Protein HIGH CHLOROPHYLL FLUORESCENCE PHENOTYPE 244, chloroplastic (HCF244) in Arabidopsis thaliana

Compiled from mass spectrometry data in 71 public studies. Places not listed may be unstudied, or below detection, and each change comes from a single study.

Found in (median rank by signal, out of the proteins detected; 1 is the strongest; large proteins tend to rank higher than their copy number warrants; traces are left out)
rosette [no. 220 of 2700 (4 studies, 59 to 340)]
shoot [no. 360 of 4100 (6 studies, 87 to 850)]
leaf epidermis (Arabidopsis thaliana with Fusarium graminearum) [no. 480 of 3600 (1 study)]
leaf epidermis [no. 510 of 3700 (1 study)]
seedling (Arabidopsis thaliana with Actinacidiphila bryophytorum) [no. 440 of 2400 (1 study)]
whole plant [no. 620 of 4600 (5 studies, 340 to 2700)]
seedling (Arabidopsis thaliana with Actinacidiphila cocklensis) [no. 460 of 2400 (1 study)]
seedling [no. 680 of 3800 (20 studies, middle half 340 to 1200)]
leaf [no. 560 of 2100 (15 studies, middle half 460 to 690)]
seed [no. 3400 of 7800 (1 study)]
root [no. 4300 of 7600 (3 studies, 3900 to 5000)]

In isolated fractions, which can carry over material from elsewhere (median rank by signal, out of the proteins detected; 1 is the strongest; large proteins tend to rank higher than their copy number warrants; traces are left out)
leaf, thylakoid BN-PAGE band 1 [no. 28 of 460 (1 study)]
leaf, thylakoid BN-PAGE band 2 [no. 28 of 440 (1 study)]
shoot, thylakoids [no. 94 of 2600 (1 study)]
leaf, thylakoid BN-PAGE band 3 [no. 38 of 380 (1 study)]
chloroplasts [no. 170 of 3700 (1 study)]
thylakoid, stroma lamellae [no. 61 of 410 (1 study)]
leaf, thylakoid membranes [no. 110 of 1100 (3 studies, 76 to 130)]
leaf, chloroplasts [no. 180 of 1400 (1 study)]
leaf nuclei, nuclear extract [no. 260 of 1600 (1 study)]
leaf, cell wall [no. 540 of 2300 (1 study)]
seed, polysomes [no. 1400 of 6400 (1 study)]

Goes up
dry seeds of Arabidopsis thaliana; YFP-AFP2 overexpression vs dwa1 dwa2 double mutant, both in dwa1 dwa2 background: 2.2x (n=3)
whole seedlings of Arabidopsis thaliana Col-0 grown 3 days in the dark; 24 h white light vs 0 h (etiolated): 3x (n=3)
whole seedlings of Arabidopsis thaliana Col-0 grown 3 days in the dark; 48 h white light vs 0 h (etiolated): 4.3x (n=3)
whole seedlings of Arabidopsis thaliana Col-0 grown 3 days in the dark; 72 h white light vs 0 h (etiolated): 6.1x (n=3)
whole seedlings of Arabidopsis thaliana Col-0 grown 3 days in the dark; 96 h white light vs 0 h (etiolated): 7x (n=3)
Arabidopsis thaliana cell suspension cultures; light-grown vs dark-grown: 6.5x (n=4)

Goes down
rosette leaves of Arabidopsis thaliana Col-0 plants; combined high light and chilling stress (72 h) vs control conditions, in Col-0: 1.6x (n=3)
leaves of 28-day-old Arabidopsis thaliana plants; pNHP1 line vs wild type: 1.6x (n=3)
leaves of 28-day-old Arabidopsis thaliana plants; pNHP2 line vs wild type: 1.6x (n=3)
seeds of Arabidopsis thaliana accession Cvi-0; imbibed (48 h) vs after-ripened seeds, monosomal fraction: quantified only in Cvi AR mono (n=3)
seeds of Arabidopsis thaliana accession Cvi-0 vs seeds of Arabidopsis thaliana accession Col-0; Cvi-0 vs Col-0, imbibed seeds, polysomal fraction: 7.4x (n=3)
seedlings of Arabidopsis thaliana Col-0; gun1-101 clpc1 double mutant (20 days) vs wild type (11 days): 1.8x (n=3)
3-day-old Arabidopsis thaliana seedlings; bpg2 mutant with heterozygous uS10c deletion vs wild type: 2.6x (n=3)
seedlings of Arabidopsis thaliana Col-0; 150 mM NaCl for 2 days vs untreated, in Col-0: 2.6x (n=3)
6-day-old Arabidopsis thaliana Col-0 seedlings; lincomycin vs untreated, in Col-0: 91x (n=3)
6-day-old Arabidopsis thaliana gun1-102 mutant seedlings; lincomycin vs untreated, in gun1-102 mutant: 60x (n=3)
whole Arabidopsis thaliana plants; var1-1 mutant vs wild type, under cold stress at 12 °C: 8.4x (n=3)
Arabidopsis thaliana Col-0 plants; nitrogen starvation vs control with nitrogen: 4.2x (n=4)
Arabidopsis thaliana plants; nitrogen starvation vs control with nitrogen, in atg5 knockout: 4.8x (n=4)
Arabidopsis thaliana plants; nitrogen starvation vs control with nitrogen, in atg7 knockout: 4.8x (n=4)
Arabidopsis thaliana plants; nitrogen starvation vs control with nitrogen, in atg8 nine-gene mutant: 4.8x (n=4)

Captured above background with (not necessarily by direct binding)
GFP-trap pull-downs from rosette leaves of Arabidopsis thaliana 6 h after Pf0-1 avrRps4 infiltration; YFP-PAD4 pull-down vs YFP alone: 2.5x (n=4)
anti-GFP pull-downs of granule-enriched lysate from Arabidopsis thaliana seedlings grown in liquid culture at room temperature; GAPCP1-GFP pull-down vs GFP alone: 2.1x (n=4)
anti-GFP pull-downs from 7-day-old Arabidopsis thaliana seedlings expressing AP-3β-GFP vs anti-GFP pull-downs from 7-day-old Arabidopsis thaliana seedlings expressing GFP; AP-3β-GFP pull-down vs GFP alone: quantified only in AP-3β-GFP (n=2)
anti-GFP pull-downs from three-week-old Arabidopsis thaliana plants; SWP73B-YFP pull-down vs YFP-only control: 2.7x (n=6)
anti-GFP pull-downs from three-week-old Arabidopsis thaliana plants; SWP73A-YFP pull-down vs YFP-only control: 2.8x (n=6)
anti-GFP pull-downs from three-week-old Arabidopsis thaliana plants; SWI3D-YFP pull-down vs YFP-only control: 2.3x (n=3)
streptavidin pull-downs from Arabidopsis thaliana seedlings expressing RGA-TurboID vs streptavidin pull-downs from Arabidopsis thaliana seedlings expressing GFP-TurboID; RGA-TurboID pull-down vs GFP-TurboID control: 2.6x (n=3)
anti-GFP pull-downs from 3-week-old Arabidopsis thaliana plants; AtMC3-GFP pull-down vs wild-type (no GFP) pull-down, both well-watered: 5.9x (n=4)
anti-GFP pull-downs from 3-week-old Arabidopsis thaliana plants; AtMC3-GFP pull-down vs wild-type (no GFP) pull-down, both after water withdrawal for 5 days: 15x (n=4)